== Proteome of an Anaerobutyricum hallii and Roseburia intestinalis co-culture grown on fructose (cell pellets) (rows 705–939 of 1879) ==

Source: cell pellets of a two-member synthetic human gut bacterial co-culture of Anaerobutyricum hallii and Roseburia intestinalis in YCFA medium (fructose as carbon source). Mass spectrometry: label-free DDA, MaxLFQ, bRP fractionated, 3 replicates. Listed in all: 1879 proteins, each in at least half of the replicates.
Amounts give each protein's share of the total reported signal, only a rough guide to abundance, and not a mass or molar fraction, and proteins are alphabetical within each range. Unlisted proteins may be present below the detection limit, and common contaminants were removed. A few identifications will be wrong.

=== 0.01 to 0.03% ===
• CS1D02G182600.1
• CS2D02G573000.1
• CS3B02G062900.1.cds1
• CS3D02G052100.1.cds1
• CS4B02G069300.1
• CS5B02G481100.1
• CS5B02G496000.1
• CS5D02G329200.1
• EET62500.1 – glutamine--tRNA ligase from Marvinbryantia formatexigens
• EET62533.1 – carbamate kinase from Marvinbryantia formatexigens
• WP_005343674.1 – 50S ribosomal protein L27
• WP_006855174.1 – phosphohydrolase from Roseburia intestinalis
• WP_006855182.1 – homoserine dehydrogenase from Roseburia intestinalis
• WP_006855207.1 – PBP1A family penicillin-binding protein from Roseburia intestinalis
• WP_006855228.1 – YegS/Rv2252/BmrU family lipid kinase from Roseburia intestinalis
• WP_006855247.1 – pyridoxal phosphate-dependent aminotransferase from Roseburia intestinalis
• WP_006855296.1 – ketoacyl-ACP synthase III from Roseburia intestinalis
• WP_006855338.1 – type III pantothenate kinase from Roseburia intestinalis
• WP_006855346.1 – D-2-hydroxyacid dehydrogenase from Roseburia intestinalis
• WP_006855357.1 – 3-deoxy-7-phosphoheptulonate synthase from Roseburia intestinalis
• WP_006855362.1 – SCP2 sterol-binding domain-containing protein from Roseburia intestinalis
• WP_006855388.1 – 1,4-alpha-glucan branching protein GlgB from Roseburia intestinalis
• WP_006855395.1 – LCP family protein from Roseburia intestinalis
• WP_006855404.1 – phosphonate ABC transporter ATP-binding protein
• WP_006855503.1 – ATP-dependent Clp protease ATP-binding subunit ClpX from Roseburia intestinalis
• WP_006855521.1 – acetolactate synthase small subunit
• WP_006855594.1 – cyclodeaminase/cyclohydrolase family protein from Roseburia intestinalis
• WP_006855621.1 – methyl-accepting chemotaxis protein from Roseburia intestinalis
• WP_006855648.1 – 5-(carboxyamino)imidazole ribonucleotide mutase
• WP_006855661.1 – HDOD domain-containing protein from Roseburia intestinalis
• WP_006855820.1 – DUF4317 domain-containing protein from Roseburia intestinalis
• WP_006855862.1 – cyclomaltodextrinase from Roseburia intestinalis
• WP_006855921.1 – DUF1653 domain-containing protein from Roseburia intestinalis
• WP_006855961.1 – glutamate-5-semialdehyde dehydrogenase from Roseburia intestinalis
• WP_006856014.1 – gluconate 5-dehydrogenase from Roseburia intestinalis
• WP_006856054.1 – DUF370 domain-containing protein from Roseburia intestinalis
• WP_006856060.1 – 16S rRNA (guanine(966)-N(2))-methyltransferase RsmD from Roseburia intestinalis
• WP_006856207.1 – low specificity L-threonine aldolase from Roseburia intestinalis
• WP_006856220.1 – O-acetylhomoserine aminocarboxypropyltransferase/cysteine synthase from Roseburia intestinalis
• WP_006856302.1 – proline--tRNA ligase from Roseburia intestinalis
• WP_006856319.1 – hypoxanthine phosphoribosyltransferase from Roseburia intestinalis
• WP_006856347.1 – hypothetical protein from Roseburia intestinalis
• WP_006856389.1 – alpha-N-arabinofuranosidase from Roseburia intestinalis
• WP_006856449.1 – serine hydroxymethyltransferase
• WP_006856451.1 – protein translocase subunit SecDF from Roseburia intestinalis
• WP_006856486.1 – asparagine--tRNA ligase from Roseburia intestinalis
• WP_006856498.1 – S1 RNA-binding domain-containing protein from Roseburia intestinalis
• WP_006856503.1 – glycogen/starch/alpha-glucan phosphorylase from Roseburia intestinalis
• WP_006856508.1 – carboxypeptidase M32 from Roseburia intestinalis
• WP_006856627.1 – LacI family transcriptional regulator from Roseburia intestinalis
• WP_006856637.1 – CDP-glucose 4,6-dehydratase from Roseburia intestinalis
• WP_006856639.1 – zinc-binding dehydrogenase from Roseburia intestinalis
• WP_006856648.1 – ABC transporter ATP-binding protein from Roseburia intestinalis
• WP_006856662.1 – NAD-dependent epimerase/dehydratase family protein
• WP_006856663.1 – 2-C-methyl-D-erythritol 4-phosphate cytidylyltransferase
• WP_006856672.1 – fibronectin type III domain protein from Roseburia intestinalis
• WP_006856684.1 – hypothetical protein from Roseburia intestinalis
• WP_006856833.1 – TRAP transporter substrate-binding protein from Roseburia intestinalis
• WP_006856875.1 – alpha-mannosidase from Roseburia intestinalis
• WP_006856931.1 – M3 family oligoendopeptidase from Roseburia intestinalis
• WP_006856981.1 – chorismate synthase from Roseburia intestinalis
• WP_006856999.1
• WP_006857026.1 – substrate-binding domain-containing protein
• WP_006857083.1 – methyl-accepting chemotaxis protein from Roseburia intestinalis
• WP_006857087.1 – methionine--tRNA ligase from Roseburia intestinalis
• WP_006857119.1 – zinc ribbon domain-containing protein from Roseburia intestinalis
• WP_006857146.1 – tyrosine--tRNA ligase from Roseburia intestinalis
• WP_006857228.1 – class I SAM-dependent rRNA methyltransferase from Roseburia intestinalis
• WP_006857359.1 – UDP-N-acetylglucosamine 4,6-dehydratase (inverting)
• WP_006857446.1 – glucosamine-6-phosphate deaminase from Roseburia intestinalis
• WP_006857471.1 – chemotaxis protein CheC from Roseburia intestinalis
• WP_006857475.1 – flagellar biosynthesis protein FlhF from Roseburia intestinalis
• WP_006857489.1 – flagellar hook-basal body complex protein from Roseburia intestinalis
• WP_006857498.1 – flagellar motor switch protein FliG from Roseburia intestinalis
• WP_006857504.1 – type I DNA topoisomerase from Roseburia intestinalis
• WP_006857626.1 – phosphopentomutase from Roseburia intestinalis
• WP_006857665.1 – thiazole synthase from Roseburia intestinalis
• WP_006857690.1 – arginine--tRNA ligase from Roseburia intestinalis
• WP_006857699.1 – NUDIX hydrolase from Roseburia intestinalis
• WP_006857737.1 – DNA topoisomerase (ATP-hydrolyzing) subunit B
• WP_006857773.1 – F0F1 ATP synthase subunit alpha
• WP_006857779.1 – fibronectin type III domain-containing protein from Roseburia intestinalis
• WP_006857920.1 – ribonuclease J from Roseburia intestinalis
• WP_006857932.1 – ABC transporter substrate-binding protein/permease from Roseburia intestinalis
• WP_006857945.1 – UDP-N-acetylmuramoyl-L-alanyl-D-glutamate--2,6-diaminopimelate ligase from Roseburia intestinalis
• WP_006857952.1 – phosphoenolpyruvate--protein phosphotransferase from Roseburia intestinalis
• WP_006857989.1 – hypothetical protein from Roseburia intestinalis
• WP_006858022.1 – cytidine deaminase from Roseburia intestinalis
• WP_006858042.1 – (d)CMP kinase from Roseburia intestinalis
• WP_006858059.1 – 30S ribosome-binding factor RbfA from Roseburia intestinalis
• WP_006858183.1 – beta-glucosidase from Roseburia intestinalis
• WP_006858264.1 – galactokinase from Roseburia intestinalis
• WP_006858274.1 – glycoside hydrolase family 43 protein from Roseburia intestinalis
• WP_006858318.1 – FAD-dependent oxidoreductase from Roseburia intestinalis
• WP_006858323.1 – rod shape-determining protein from Roseburia intestinalis
• WP_006858448.1 – ATP-dependent metallopeptidase FtsH/Yme1/Tma family protein from Roseburia intestinalis
• WP_006858542.1 – signal recognition particle-docking protein FtsY from Roseburia intestinalis
• WP_006858543.1 – ribonuclease III from Roseburia intestinalis
• WP_006858561.1 – 23S rRNA (guanosine(2251)-2'-O)-methyltransferase RlmB
• WP_006858601.1 – serine hydrolase from Roseburia intestinalis
• WP_006858608.1 – RNA-binding transcriptional accessory protein from Roseburia intestinalis
• WP_006858655.1 – transcriptional repressor NrdR
• WP_006858827.1 – thioesterase family protein from Roseburia intestinalis
• WP_006858915.1 – DUF5050 domain-containing protein from Roseburia intestinalis
• WP_006858975.1 – hypothetical protein from Roseburia intestinalis
• WP_006859003.1 – HD domain-containing protein from Roseburia intestinalis
• WP_006859040.1 – adenosine deaminase from Roseburia intestinalis
• WP_006859074.1 – deoxyuridine 5'-triphosphate nucleotidohydrolase yncF from Roseburia intestinalis
• WP_006859076.1 – ribosome biogenesis GTPase Der from Roseburia intestinalis
• WP_006859129.1 – peptide chain release factor 1
• WP_006859256.1 – Stk1 family PASTA domain-containing Ser/Thr kinase from Roseburia intestinalis
• WP_006859268.1 – hypothetical protein
• WP_006859343.1 – alanine racemase from Roseburia intestinalis
• WP_006859479.1 – hypothetical protein
• WP_015520185.1 – 3-isopropylmalate dehydrogenase
• WP_015520616.1 – 3-deoxy-7-phosphoheptulonate synthase from Roseburia intestinalis
• WP_015520729.1 – imidazoleglycerol-phosphate dehydratase HisB from Roseburia intestinalis
• WP_015520760.1 – FAD-dependent thymidylate synthase from Roseburia intestinalis
• WP_015521135.1 – ABC transporter ATP-binding protein from Roseburia intestinalis
• WP_015521280.1 – phosphate acyltransferase PlsX from Roseburia intestinalis
• WP_015521587.1 – galactose mutarotase from Roseburia intestinalis
• WP_015559611.1 – radical SAM protein from Roseburia intestinalis
• WP_015560000.1 – nitroreductase family protein from Roseburia intestinalis
• WP_015560247.1 – GNAT family N-acetyltransferase from Roseburia intestinalis
• WP_015560518.1 – isopropylmalate/homocitrate/citramalate synthase
• WP_015560537.1 – molybdopterin-dependent oxidoreductase from Roseburia intestinalis
• WP_015561153.1 – uracil phosphoribosyltransferase
• WP_015561246.1 – V-type ATP synthase subunit B from Roseburia intestinalis
• WP_015561451.1 – lactaldehyde reductase from Roseburia intestinalis
• WP_021906139.1 – arginine--tRNA ligase from Anaerobutyricum hallii
• WP_021906398.1 – sulfide/dihydroorotate dehydrogenase-like FAD/NAD-binding protein
• WP_021906536.1 – bifunctional phosphoserine phosphatase/homoserine phosphotransferase ThrH from Anaerobutyricum hallii
• WP_021906592.1 – S1 RNA-binding domain-containing protein
• WP_021906689.1 – phenylalanine--tRNA ligase subunit alpha
• WP_021907010.1 – diol dehydratase reactivase subunit alpha from Anaerobutyricum hallii
• WP_021907046.1 – ribitol-5-phosphate dehydrogenase
• WP_021907071.1 – cob(I)yrinic acid a,c-diamide adenosyltransferase
• WP_021907073.1 – NADH dehydrogenase from Anaerobutyricum hallii
• WP_021907075.1 – hypothetical protein
• WP_021907130.1 – septum site-determining protein MinD
• WP_021907171.1 – ABC transporter ATP-binding protein
• WP_021907248.1 – lactaldehyde reductase
• WP_021907269.1 – argininosuccinate lyase
• WP_021907351.1 – 50S ribosomal protein L28
• WP_021907382.1 – carbamoyl phosphate synthase small subunit
• WP_021907388.1 – aspartate 1-decarboxylase from Anaerobutyricum hallii
• WP_021907411.1 – Mrp/NBP35 family ATP-binding protein from Anaerobutyricum hallii
• WP_021907702.1 – Fe-S cluster assembly scaffold protein NifU
• WP_021907743.1 – hypothetical protein
• WP_021907850.1 – NADP-dependent malic enzyme
• WP_021907924.1 – RnfABCDGE type electron transport complex subunit B
• WP_021908005.1 – redox-regulated ATPase YchF
• WP_021908010.1 – Stp1/IreP family PP2C-type Ser/Thr phosphatase
• WP_021908014.1 – peptide deformylase from Anaerobutyricum hallii
• WP_021908167.1 – translation initiation factor IF-3
• WP_021908301.1 – glucose-1-phosphate thymidylyltransferase RfbA from Anaerobutyricum hallii
• WP_022112008.1 – PTS glucose transporter subunit IIA
• WP_022112240.1 – NAD(P)-dependent glycerol-3-phosphate dehydrogenase from Roseburia intestinalis
• WP_022112245.1 – glutamate synthase large subunit from Roseburia intestinalis
• WP_022112300.1 – ABC transporter substrate-binding protein from Roseburia intestinalis
• WP_022112518.1 – flavodoxin-dependent (E)-4-hydroxy-3-methylbut-2-enyl-diphosphate synthase from Roseburia intestinalis
• WP_022113162.1 – hypothetical protein from Roseburia intestinalis
• WP_022169347.1 – 30S ribosomal protein S12
• WP_044923841.1 – BMC domain-containing protein
• WP_044998451.1 – response regulator transcription factor from Roseburia intestinalis
• WP_044998481.1 – pyroglutamyl-peptidase I from Roseburia intestinalis
• WP_044998653.1 – tagaturonate reductase from Roseburia intestinalis
• WP_044998696.1 – YicC family protein from Roseburia intestinalis
• WP_044998757.1 – glycoside hydrolase family 31 protein from Roseburia intestinalis
• WP_044998768.1 – glycoside hydrolase family 13 protein from Roseburia intestinalis
• WP_044998913.1 – hypothetical protein from Roseburia intestinalis
• WP_044999422.1 – N-acetyl-gamma-glutamyl-phosphate reductase from Roseburia intestinalis
• WP_044999432.1 – elongation factor 4 from Roseburia intestinalis
• WP_044999520.1 – sugar ABC transporter permease
• WP_049938250.1 – flagellar motor protein MotB from Roseburia intestinalis
• WP_055194038.1 – UDP-galactopyranose mutase from Roseburia intestinalis
• WP_096238843.1 – DNA topoisomerase (ATP-hydrolyzing) subunit B from Anaerobutyricum hallii
• WP_096238863.1 – glutamate--tRNA ligase from Anaerobutyricum hallii
• WP_096238873.1 – methionine--tRNA ligase from Anaerobutyricum hallii
• WP_096238879.1 – lysine--tRNA ligase
• WP_096238924.1 – AMP-binding protein
• WP_096239069.1 – 1-phosphofructokinase from Anaerobutyricum hallii
• WP_096239072.1 – HIT family protein from Anaerobutyricum hallii
• WP_096239076.1 – 3-methyl-2-oxobutanoate hydroxymethyltransferase from Anaerobutyricum hallii
• WP_096239098.1 – peptide chain release factor 1 from Anaerobutyricum hallii
• WP_096239237.1 – ATP-binding cassette domain-containing protein from Anaerobutyricum hallii
• WP_096239281.1 – DNA-directed RNA polymerase subunit omega from Anaerobutyricum hallii
• WP_096239307.1 – glycerol-3-phosphate dehydrogenase
• WP_096239314.1 – CTP synthase
• WP_096239332.1 – aminotransferase from Anaerobutyricum hallii
• WP_096239398.1 – 3-isopropylmalate dehydratase small subunit from Anaerobutyricum hallii
• WP_096239444.1 – enoyl-[acyl-carrier-protein] reductase FabK
• WP_096239446.1 – 3-oxoacyl-[acyl-carrier-protein] reductase
• WP_096239448.1 – acetyl-CoA carboxylase biotin carboxyl carrier protein from Anaerobutyricum hallii
• WP_096239460.1 – flavin reductase
• WP_096239593.1 – histidinol dehydrogenase
• WP_096239679.1 – amino acid ABC transporter ATP-binding protein from Anaerobutyricum hallii
• WP_096239683.1 – glutamate-5-semialdehyde dehydrogenase from Anaerobutyricum hallii
• WP_096239708.1 – O-acetylhomoserine aminocarboxypropyltransferase/cysteine synthase from Anaerobutyricum hallii
• WP_096239855.1 – aspartate--tRNA ligase
• WP_096240228.1 – UDP-N-acetylglucosamine pyrophosphorylase from Anaerobutyricum hallii
• WP_096240410.1 – nucleotide exchange factor GrpE from Anaerobutyricum hallii
• WP_096240489.1 – glutamine--tRNA ligase/YqeY domain fusion protein from Anaerobutyricum hallii
• WP_096240523.1 – 23S rRNA (guanosine(2251)-2'-O)-methyltransferase RlmB from Anaerobutyricum hallii
• WP_096240525.1 – cysteine--tRNA ligase from Anaerobutyricum hallii
• WP_096240733.1 – phosphoribosylamine--glycine ligase from Anaerobutyricum hallii
• WP_096240735.1 – 5-(carboxyamino)imidazole ribonucleotide mutase
• WP_096240738.1 – dihydroorotate dehydrogenase
• WP_096240837.1 – aspartate--tRNA ligase
• WP_096240846.1 – histidine--tRNA ligase from Anaerobutyricum hallii
• WP_096240918.1 – thioesterase family protein
• WP_096240927.1 – 2-C-methyl-D-erythritol 4-phosphate cytidylyltransferase
• WP_096240996.1 – glutamine-hydrolyzing GMP synthase from Anaerobutyricum hallii
• WP_096241217.1 – cysteine desulfurase NifS from Anaerobutyricum hallii
• WP_096241254.1 – formate C-acetyltransferase from Anaerobutyricum hallii
• WP_096241298.1 – hypothetical protein from Anaerobutyricum hallii
• WP_096241308.1 – isoleucine--tRNA ligase from Anaerobutyricum hallii
• WP_096241359.1 – hypothetical protein from Anaerobutyricum hallii
• WP_096241390.1 – hypothetical protein from Anaerobutyricum hallii
• WP_096241404.1 – 50S ribosomal protein L9 from Anaerobutyricum hallii
• WP_096241408.1 – hypothetical protein
• WP_096241417.1 – D-alanine--D-alanine ligase
• WP_096241521.1 – HPr(Ser) kinase/phosphatase from Anaerobutyricum hallii
• WP_096241539.1 – UDP-N-acetylmuramoyl-L-alanyl-D-glutamate--2,6-diaminopimelate ligase from Anaerobutyricum hallii
• WP_096241647.1 – toxic anion resistance protein
• WP_118413000.1 – peptide chain release factor 2 from Roseburia intestinalis
• WP_118487988.1 – glycogen synthase GlgA from Roseburia intestinalis
• WP_118772622.1 – HAMP domain-containing protein from Roseburia intestinalis
• WP_134523003.1 – GerMN domain-containing protein from Roseburia intestinalis
• WP_134523059.1 – valine--tRNA ligase from Roseburia intestinalis
• WP_134523135.1 – efflux RND transporter periplasmic adaptor subunit from Roseburia intestinalis
• WP_134523252.1 – chemotaxis protein from Roseburia intestinalis
• WP_134523267.1 – aminoacyl-histidine dipeptidase from Roseburia intestinalis
• WP_134523399.1 – M42 family metallopeptidase from Roseburia intestinalis
• WP_134523425.1 – peptidyl-prolyl cis-trans isomerase from Roseburia intestinalis